== 5570243 (40S ribosomal protein S3), Aedes aegypti ==

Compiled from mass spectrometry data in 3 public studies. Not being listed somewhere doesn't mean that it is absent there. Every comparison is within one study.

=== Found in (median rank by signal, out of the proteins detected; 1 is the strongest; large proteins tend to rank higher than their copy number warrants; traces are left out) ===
* Aag-2 cells (Aedes aegypti with Chikungunya virus): #18 of 1300 (1 study)
* Aag-2 cells: #24 of 1400 (1 study)
* midgut: #64 of 2900 (1 study)
* testis (Aedes aegypti with Wolbachia pipientis): #68 of 2400 (1 study)
* embryo (Aedes aegypti with Wolbachia pipientis): #51 of 1000 (1 study)